Adrenal steroids in pregnant Sprague-Dawley rats exposed to DEHP versus controls

Pregnant Sprague-Dawley rats on a control diet were exposed to the phthalate plasticizer di(2-ethylhexyl) phthalate (DEHP) or left unexposed, and their adrenal glands were analysed with a targeted steroid panel. DEHP is hydrolysed in the body to mono(2-ethylhexyl) phthalate (MEHP), which was included in the panel. The study tests whether such exposure alters maternal glucocorticoid production.

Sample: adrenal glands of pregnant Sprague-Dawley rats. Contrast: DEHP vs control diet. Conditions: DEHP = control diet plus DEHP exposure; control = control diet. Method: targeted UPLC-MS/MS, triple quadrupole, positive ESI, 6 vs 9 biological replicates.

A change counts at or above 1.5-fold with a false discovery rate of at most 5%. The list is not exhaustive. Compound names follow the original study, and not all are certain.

Of 12 compounds compared, 1 was higher and none lower in “DEHP” than in “control”.

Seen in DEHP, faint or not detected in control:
compound,replicates detected
Mono(2-ethylhexyl) phthalate,6/6

MEHP, the main hydrolysis product of DEHP, was found only in the exposed animals and confirms the exposure reached the adrenal gland. No measured steroid passed the strict test for change, though smaller shifts cannot be ruled out.